Title: cyb-1 G2/mitotic-specific cyclin-B1 in Caenorhabditis elegans

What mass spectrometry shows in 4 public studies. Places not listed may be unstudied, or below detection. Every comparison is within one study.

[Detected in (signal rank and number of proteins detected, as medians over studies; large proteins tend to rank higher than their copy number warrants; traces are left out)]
whole animal; rank 1400 of 6000 (1 study)
young adult; rank 2500 of 5400 (1 study)
whole organism; rank 3500 of 5300 (1 study)

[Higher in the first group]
cisplatin (300 ug/ml, 6 h) vs untreated [1-day-old adult Caenorhabditis elegans wild-type worms]: 1.4× (n=4)

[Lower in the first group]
ufd-3 mutant vs wild type [whole Caenorhabditis elegans worms]: 1.6× (n=3)
daf-2(e1370) vs wild type, both at day 15 of adulthood [whole adult C. elegans worms]: quantified only in WT day 15 (n=4)